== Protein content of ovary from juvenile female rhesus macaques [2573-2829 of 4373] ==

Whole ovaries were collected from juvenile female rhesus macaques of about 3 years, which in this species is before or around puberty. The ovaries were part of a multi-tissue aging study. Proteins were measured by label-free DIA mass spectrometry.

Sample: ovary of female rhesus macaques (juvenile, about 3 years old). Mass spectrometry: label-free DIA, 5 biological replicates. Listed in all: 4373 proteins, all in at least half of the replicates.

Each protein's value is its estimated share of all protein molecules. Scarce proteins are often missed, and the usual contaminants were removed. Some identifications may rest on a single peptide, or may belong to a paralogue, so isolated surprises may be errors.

- TM9SF3 – Transmembrane 9 superfamily member [A0A1D5QZT3]: 20 ppm
- PTPMT1 – Phosphatidylglycerophosphatase and protein-tyrosine phosphatase 1 [F6ZLY2]: 20 ppm
- GRPEL1 – GrpE protein homolog [F6PNE3]: 20 ppm
- EGK_07722 – Endoplasmic reticulum metallopeptidase 1 [G7NG68]: 20 ppm
- IGFBP6 – Insulin-like growth factor-binding protein 6 [G7N736]: 20 ppm
- MRPL20 – Large ribosomal subunit protein bL20m [F7EZM8]: 20 ppm
- TMEM245 – Transmembrane protein 245 [F6YZK4]: 20 ppm
- ACTN2 – F-actin cross-linking protein [F6VRJ5]: 20 ppm
- EGK_18630 – Ig-like domain-containing protein [G7MWW4]: 20 ppm
- A0A1D5R1N5: 20 ppm
- DHDH – Trans-1,2-dihydrobenzene-1,2-diol dehydrogenase [H9EXM3]: 20 ppm
- RAP2B – Ras-related protein Rap-2 [F7AWM6]: 20 ppm
- XPO5 – Exportin-5 [F6WAH0]: 20 ppm
- GGT5 – Glutathione hydrolase 5 proenzyme [H9Z2M1]: 20 ppm
- EGK_17842 – Protein unc-45 homolog A [G7MVZ2]: 20 ppm
- TOMM22 – Mitochondrial import receptor subunit TOM22 homolog [F6YG80]: 20 ppm
- WDR18 – WD repeat-containing protein 18 [F6QFH9]: 20 ppm
- TIMP1 – Metalloproteinase inhibitor 1 [H9FZ30]: 20 ppm
- MPDU1 – Mannose-P-dolichol utilization defect 1 protein [F6ZDI5]: 20 ppm
- XPNPEP1 – Xaa-Pro aminopeptidase 1 [F6UTX4]: 20 ppm
- LRG1 – Leucine rich alpha-2-glycoprotein 1 [F7HCV8]: 20 ppm
- ARFIP1 – ADP ribosylation factor interacting protein 1 [F6X0M2]: 20 ppm
- STXBP3 – Syntaxin-binding protein 3 [A0A1D5Q6G0]: 20 ppm
- EGK_18504 – Serpin domain-containing protein [G7MW28]: 20 ppm
- METAP1 – Methionine aminopeptidase [F7GMH6]: 20 ppm
- A0A1D5QTK4: 20 ppm
- TRNT1 – CCA tRNA nucleotidyltransferase 1, mitochondrial [F7DSQ6]: 20 ppm
- FAM82A2 – Regulator of microtubule dynamics protein 3 [H9ZAR0]: 20 ppm
- CCDC6 – Coiled-coil domain containing 6 [A0A1D5RKH8]: 20 ppm
- DYNLT1 – Dynein light chain Tctex-type 1 [F6QZS9]: 20 ppm
- G3BP1 – Ras GTPase-activating protein-binding protein 1 [F7GTP0]: 20 ppm
- HMGA1 – High mobility group protein HMG-I/HMG-Y [F7CS07]: 19 ppm
- EPS15 – Epidermal growth factor receptor pathway substrate 15 [F7HFV6]: 19 ppm
- DDX18 – ATP-dependent RNA helicase [H9G1D5]: 19 ppm
- A0A1D5QWL9: 19 ppm
- SCARF2 – Kelch-like protein 22 [F7HGC9]: 19 ppm
- CRYM – Ketimine reductase mu-crystallin [F7DC75]: 19 ppm
- PDIA5 – Protein disulfide-isomerase A5 [G7MKK4]: 19 ppm
- RAI14 – Retinoic acid induced 14 [A0A1D5Q300]: 19 ppm
- BTF3 – Transcription factor BTF3 [I0FHT3]: 19 ppm
- FN3K – protein-ribulosamine 3-kinase [F6TWG7]: 19 ppm
- BRK1 – Protein BRICK1 [H9Z3A3]: 19 ppm
- ARRB1 – Beta-arrestin-1 [F6UMI8]: 19 ppm
- A0A1D5RJ32: 19 ppm
- EGK_12823 – Ubiquinone biosynthesis protein [G7NPU6]: 19 ppm
- SACM1L – Phosphatidylinositol-3-phosphatase SAC1 [F7CVR8]: 19 ppm
- WDR5 – WD repeat domain 5 [A0A1D5Q9C4]: 19 ppm
- I2CWT6: 19 ppm
- PCIF1 – mRNA (2'-O-methyladenosine-N(6)-)-methyltransferase [H9FYB1]: 19 ppm
- RALB – small monomeric GTPase [A0A1D5R129]: 19 ppm
- RBBP5 – Retinoblastoma-binding protein 5 [A0A1D5QC74]: 19 ppm
- OARD1 – ADP-ribose glycohydrolase OARD1 [G7MP92]: 19 ppm
- DUSP3 – Dual specificity protein phosphatase [F7C5I2]: 19 ppm
- CGGBP1 – CGG triplet repeat-binding protein 1 [F7BWR7]: 19 ppm
- SVIP – Small VCP interacting protein [H9ENV2]: 19 ppm
- A0A1D5Q8U3: 19 ppm
- A0A1D5QYU1 – Selenoprotein P N-terminal domain-containing protein: 19 ppm
- CDV3 – Protein CDV3 homolog isoform b [F7HMA2]: 19 ppm
- EGK_07760 – Frataxin, mitochondrial [G7NGA0]: 19 ppm
- USE1 – Vesicle transport protein USE1 [F6PM29]: 19 ppm
- A0A1D5QIT6: 19 ppm
- FN3KRP – protein-ribulosamine 3-kinase [F7FYS5]: 19 ppm
- FBXO3 – F-box only protein 3 [A0A1D5QSZ2]: 19 ppm
- PCCA – Propionyl-CoA carboxylase alpha chain, mitochondrial [A0A1D5Q3G9]: 19 ppm
- A0A1D5R6V8: 19 ppm
- NUDT16L1 – Tudor-interacting repair regulator protein [H9F8E1]: 19 ppm
- PDXP – Chronophin [H9ZBG9]: 19 ppm
- CBX5 – Chromobox 5 [F7C841]: 19 ppm
- CNOT3 – CCR4-NOT transcription complex subunit 3 [F6Y3K8]: 19 ppm
- GBP1 – Interferon-induced guanylate-binding protein 1 [H9Z7N0]: 19 ppm
- A0A1D5R143: 19 ppm
- PWP2 – Periodic tryptophan protein 2 homolog [F7BIB4]: 19 ppm
- POMT1 – Dolichyl-phosphate-mannose--protein mannosyltransferase [F6R3E2]: 19 ppm
- NECTIN2 – Nectin cell adhesion molecule 2 [A0A1D5R5U5]: 19 ppm
- COQ6 – Ubiquinone biosynthesis monooxygenase COQ6, mitochondrial [A0A1D5Q325]: 19 ppm
- OPLAH – 5-oxoprolinase [H9EVC4]: 19 ppm
- MAPRE3 – Microtubule-associated protein RP/EB family member 3 [F7B5Z1]: 19 ppm
- CAPN5 – Calpain-5 [H9EUZ1]: 19 ppm
- EGK_02313 – Double-stranded RNA-binding protein Staufen homolog 1 [G7N4K9]: 19 ppm
- EXOC8 – Exocyst complex component 8 [F7BWL3]: 19 ppm
- SBDS – Ribosome maturation protein SBDS [G7MP28]: 19 ppm
- F7CNH3: 19 ppm
- PBDC1 – Polysaccharide biosynthesis domain containing 1 [F7BGP6]: 19 ppm
- F7FGZ9: 19 ppm
- COMMD3 – COMM domain-containing protein 3 [F6TEQ3]: 19 ppm
- CFHR2 – Complement factor H related 5 [F6XAC5]: 19 ppm
- ICAM1 – Intercellular adhesion molecule 1 [G7NKZ5]: 19 ppm
- KPNA1 – Importin subunit alpha [A0A1D5QJL1]: 19 ppm
- NCOA5 – Nuclear receptor coactivator 5 [F7FXV9]: 19 ppm
- NCEH1 – Neutral cholesterol ester hydrolase 1 [F6PMM4]: 19 ppm
- OXR1 – Oxidation resistance protein 1 [G7MZX8]: 19 ppm
- CLINT1 – Clathrin interactor 1 [F7B3Z0]: 19 ppm
- GALNS – N-acetylgalactosamine-6-sulfatase [F7DJ55]: 19 ppm
- A0A1D5R126: 19 ppm
- MCM4 – DNA replication licensing factor MCM4 [F6SNE5]: 19 ppm
- CCAR1 – Cell division cycle and apoptosis regulator protein 1 [F6TNW6]: 19 ppm
- PPP1R9B – Protein phosphatase 1 regulatory subunit 9B [F7G993]: 19 ppm
- MSH2 – DNA mismatch repair protein [F6SXQ1]: 19 ppm
- MCAT – Malonyl-CoA-acyl carrier protein transacylase, mitochondrial [F6SUC4]: 19 ppm
- IPO7 – Importin 7 [F7H1R6]: 19 ppm
- BOLA2B – BolA-like protein 2 [F7EE67]: 19 ppm
- A0A1D5RL12: 19 ppm
- OPA1 – Dynamin-like GTPase OPA1, mitochondrial [A0A1D5QJA5]: 19 ppm
- CAB39 – Calcium-binding protein 39 [F6Y0R1]: 19 ppm
- F7A818: 19 ppm
- EGK_07906 – Extracellular matrix protein 2 [G7NF19]: 19 ppm
- EGK_21453 – Ig-like domain-containing protein [G8F172]: 19 ppm
- ABCB7 – Iron-sulfur clusters transporter ABCB7, mitochondrial [G7NS55]: 19 ppm
- A0A1D5RGV2 – Ig-like domain-containing protein: 19 ppm
- SNCG – Gamma-synuclein [G7N202]: 19 ppm
- ETNK2 – ethanolamine kinase [F6UUE1]: 19 ppm
- YRDC – Threonylcarbamoyl-AMP synthase [F7GUN2]: 19 ppm
- AGA – N(4)-(Beta-N-acetylglucosaminyl)-L-asparaginase [F6T3R7]: 19 ppm
- F6ZDE9: 19 ppm
- NRAS – small monomeric GTPase [A0A1D5QQS3]: 19 ppm
- STAG2 – Cohesin subunit SA [H9EMR3]: 19 ppm
- A0A1D5R0S2: 19 ppm
- FLYWCH2 – FLYWCH family member 2 [F7C0Y1]: 19 ppm
- ACTR10 – Actin-related protein 10 [H9FX46]: 18 ppm
- F7FLE8: 18 ppm
- MED30 – Mediator of RNA polymerase II transcription subunit 30 [A0A1D5R5X4]: 18 ppm
- F7BNM4: 18 ppm
- COPE – Coatomer subunit epsilon [A0A1D5QQ24]: 18 ppm
- A0A1D5QSN9: 18 ppm
- F7EVM9: 18 ppm
- F6RUW5: 18 ppm
- IVNS1ABP – Influenza virus NS1A-binding protein [F6R585]: 18 ppm
- DBT – Dihydrolipoamide acetyltransferase component of pyruvate dehydrogenase complex [A0A1D5R7T4]: 18 ppm
- HRAS – small monomeric GTPase [F7F5K9]: 18 ppm
- A0A1D5RGM3: 18 ppm
- GPS1 – COP9 signalosome complex subunit 1 [A0A1D5QKK3]: 18 ppm
- IRF2BP1 – Interferon regulatory factor 2-binding protein 1 [F7CH05]: 18 ppm
- PRKD1 – Serine/threonine-protein kinase [A0A1D5QQ16]: 18 ppm
- VPS25 – Vacuolar protein-sorting-associated protein 25 [F6UGE3]: 18 ppm
- ITSN1 – Intersectin-1 [A0A1D5Q3A8]: 18 ppm
- VPS4B – vesicle-fusing ATPase [A0A1D5RI68]: 18 ppm
- HEBP2 – Heme-binding protein 2 [F7H872]: 18 ppm
- NDUFAF3 – NADH dehydrogenase [ubiquinone] 1 alpha subcomplex assembly factor 3 [F6VXY8]: 18 ppm
- NAT10 – RNA cytidine acetyltransferase [A0A1D5Q9X7]: 18 ppm
- CPVL – Carboxypeptidase [F6WTX1]: 18 ppm
- PPIE – Peptidyl-prolyl cis-trans isomerase E [F6X005]: 18 ppm
- SEC61G – Protein transport protein Sec61 subunit gamma [F7HPN8]: 18 ppm
- GRSF1 – G-rich sequence factor 1 [F6WRU2]: 18 ppm
- HSPB8 – Heat shock protein beta-8 [F7HTN7]: 18 ppm
- EGK_00472 – Protein 4.1 [G7MI09]: 18 ppm
- TMUB1 – Transmembrane and ubiquitin-like domain-containing protein 1 [F6VS37]: 18 ppm
- A0A1D5QF29: 18 ppm
- MRPS23 – Small ribosomal subunit protein mS23 [F7FWQ8]: 18 ppm
- MTX2 – Metaxin-2 [A0A1D5QU50]: 18 ppm
- PLD3 – 5'-3' exonuclease PLD3 [F6W2K4]: 18 ppm
- PACSIN2 – ADP ribosylation factor GTPase activating protein 3 [G7N443]: 18 ppm
- ERICH4 – 2-oxoisovalerate dehydrogenase subunit alpha [F6Z1E5]: 18 ppm
- CDC73 – Parafibromin [F7AJ74]: 18 ppm
- F7GF55: 18 ppm
- A0A1D5Q3M8: 18 ppm
- A0A1D5QIK6: 18 ppm
- ATXN10 – Ataxin-10 [F7EVE9]: 18 ppm
- LCLAT1 – Lysocardiolipin acyltransferase 1 [F6QWR0]: 18 ppm
- CD55 – Complement decay-accelerating factor [A0A1D5R106]: 18 ppm
- LOC716161 – Thymidine phosphorylase [F7GLL4]: 18 ppm
- RAP1GDS1 – Rap1 GTPase-GDP dissociation stimulator 1 [F6XCQ0]: 18 ppm
- F6SP91: 18 ppm
- TOR1AIP2 – Torsin A interacting protein 2 [F7CN23]: 18 ppm
- GNG10 – Guanine nucleotide-binding protein subunit gamma [A0A1D5RGW5]: 18 ppm
- Mamu-DPB1 – MHC class II protein [A0A0M7B5C6]: 18 ppm
- A0A1D5QGX4: 18 ppm
- H9H4U1 – Ig-like domain-containing protein: 18 ppm
- FGF2 – Fibroblast growth factor [F6SXE2]: 18 ppm
- RBM17 – Splicing factor 45 [F6UDK4]: 18 ppm
- A0A1D5RF19: 18 ppm
- POSTN – Periostin [H9YZ60]: 18 ppm
- GCDH – Glutaryl-CoA dehydrogenase, mitochondrial [F7F1J7]: 18 ppm
- PTPRD – Receptor-type tyrosine-protein phosphatase delta [F7DWE1]: 18 ppm
- HDAC6 – Protein deacetylase HDAC6 [F7GBF5]: 18 ppm
- EGK_18436 – Protein sel-1 homolog 1 [G7MYY1]: 18 ppm
- BAG2 – BAG family molecular chaperone regulator 2 [F7DMF0]: 18 ppm
- F7G828: 18 ppm
- ATE1 – Arginyl-tRNA--protein transferase 1 [F7E865]: 18 ppm
- RTN4IP1 – NAD(P)H oxidoreductase RTN4IP1, mitochondrial [G7MQ06]: 18 ppm
- LRRFIP2 – Leucine-rich repeat flightless-interacting protein 2 [A0A1D5R5D4]: 18 ppm
- EEF1E1 – Eukaryotic translation elongation factor 1 epsilon-1 [A0A1D5RAH4]: 18 ppm
- GFRA1 – GDNF family receptor alpha-1 [F7GPD1]: 18 ppm
- GABPA – GA-binding protein alpha chain [F7E124]: 18 ppm
- OGA – Protein O-GlcNAcase [A0A1D5Q244]: 18 ppm
- A0A1D5QX22: 18 ppm
- TBC1D10B – TBC1 domain family member 10B [F7EIA1]: 18 ppm
- F7FVD5: 18 ppm
- AGFG1 – Arf-GAP domain and FG repeat-containing protein 1 [A0A1D5Q2I2]: 18 ppm
- EGK_16371 – OTU deubiquitinase with linear linkage specificity [F6T3W0]: 18 ppm
- A0A1D5QSP8: 18 ppm
- SPTBN2 – Spectrin beta chain [F6W8M4]: 18 ppm
- NHLRC2 – NHL repeat-containing protein 2 [A0A1D5QBG4]: 18 ppm
- STAMBP – STAM-binding protein [F6XZX0]: 18 ppm
- PLXNC1 – Plexin C1 [A0A1D5QHF5]: 18 ppm
- CLPP – ATP-dependent Clp protease proteolytic subunit [F6YQ20]: 18 ppm
- COL5A3 – Collagen type V alpha 3 chain [A0A1D5QWA5]: 18 ppm
- GATA4 – Transcription factor GATA-4 [F6QQ97]: 18 ppm
- F7AKV2: 18 ppm
- TMSB15B – Thymosin beta [H9FTB0]: 18 ppm
- SIN3A – Paired amphipathic helix protein Sin3a [F7H3V1]: 18 ppm
- OGFOD3 – 2-oxoglutarate and iron-dependent oxygenase domain-containing protein 3 [F6QPC2]: 18 ppm
- LBR – Delta(14)-sterol reductase LBR [F7EBC6]: 18 ppm
- POLR2C – DNA-directed RNA polymerase II subunit RPB3 [F6VRF4]: 17 ppm
- MAGED2 – MAGE family member D2 [F7E9N0]: 17 ppm
- MFSD10 – Major facilitator superfamily domain-containing protein 10 [G7MFT3]: 17 ppm
- LOC695047 – Regulator of solute carriers 1 [A0A1D5QLY4]: 17 ppm
- GIT1 – GIT ArfGAP 1 [A0A1D5QJ24]: 17 ppm
- SNAP23 – Synaptosomal-associated protein [A0A1D5QYR9]: 17 ppm
- MPRIP – Myosin phosphatase Rho-interacting protein [A0A1D5R342]: 17 ppm
- EEF1AKMT1 – EEF1A lysine methyltransferase 1 [G7NJQ2]: 17 ppm
- PICALM – Phosphatidylinositol-binding clathrin assembly protein [H9G0D4]: 17 ppm
- POFUT2 – GDP-fucose protein O-fucosyltransferase 2 [F7G8X6]: 17 ppm
- F7EI81: 17 ppm
- DTYMK – Thymidylate kinase [F7H337]: 17 ppm
- FMR1 – Fragile X messenger ribonucleoprotein 1 [F7AGH5]: 17 ppm
- BLOC1S3 – Biogenesis of lysosome-related organelles complex 1 subunit 3 [F6U731]: 17 ppm
- TBCK – TBC1 domain containing kinase [A0A1D5Q5Q1]: 17 ppm
- EGK_14763 – Antigen peptide transporter 2 [G7MRN5]: 17 ppm
- ZPR1 – Zinc finger protein ZPR1 [F6WX57]: 17 ppm
- SORL1 – Sortilin-related receptor [A0A1D5R0E5]: 17 ppm
- A0A1D5Q3Q8: 17 ppm
- NACC1 – Nucleus accumbens associated 1 [H9EU72]: 17 ppm
- F7ASE5: 17 ppm
- F7H3V2: 17 ppm
- TNFAIP2 – Tumor necrosis factor alpha-induced protein 2 [F7DZ56]: 17 ppm
- RAB8A – small monomeric GTPase [F7AVY7]: 17 ppm
- MRI1 – Methylthioribose-1-phosphate isomerase [G7NLY1]: 17 ppm
- SNX8 – Sorting nexin-8 [A0A1D5QR07]: 17 ppm
- PHF6 – PHD finger protein 6 [F7HLJ3]: 17 ppm
- BPHL – Biphenyl hydrolase like [F6THD9]: 17 ppm
- G7N8I5: 17 ppm
- CD36 – Platelet glycoprotein 4 [Q6J512]: 17 ppm
- PON2 – Paraoxonase [F7H7I7]: 17 ppm
- F7GJF0: 17 ppm
- ADGRA2 – Adhesion G protein-coupled receptor A2 [F7EEM4]: 17 ppm
- RPS6KA3 – Ribosomal protein S6 kinase [A0A1D5QWW8]: 17 ppm
- EGK_08045 – Arachidonate 15-lipoxygenase [G7NHX5]: 17 ppm
- SIAE – Sialate O-acetylesterase [F6THI3]: 17 ppm
- A0A1D5RL49: 17 ppm
- A0A1D5R120: 17 ppm
- F6REZ4: 17 ppm
- F7EX02: 17 ppm
- A0A1D5RJS4: 17 ppm
- ROCK2 – Rho-associated protein kinase [F6VT97]: 17 ppm
- HDGFL2 – Hepatoma-derived growth factor-related protein 2 [A0A1D5QH77]: 17 ppm
- TANC1 – Protein TANC1 isoform 1 [F7HQW1]: 17 ppm
- F6WIE8: 17 ppm
- TLE3 – TLE family member 3, transcriptional corepressor [A0A1D5Q5C6]: 17 ppm
- A0A1D5RKV9: 17 ppm
- ABL1 – Tyrosine-protein kinase [F7EH78]: 17 ppm
- A0A1D5RK71: 17 ppm
- CNP – 2',3'-cyclic-nucleotide 3'-phosphodiesterase [A0A1D5R6V1]: 17 ppm
- IPO4 – Importin 4 [F7EHI7]: 17 ppm
- RNASE4 – Ribonuclease 4 [F7FYP1]: 17 ppm
- LHPP – Phospholysine phosphohistidine inorganic pyrophosphate phosphatase [A0A1D5QVA2]: 17 ppm
- F7GTA6: 17 ppm
- EGK_13448 – WD repeat domain phosphoinositide-interacting protein 2 [G7MNM9]: 17 ppm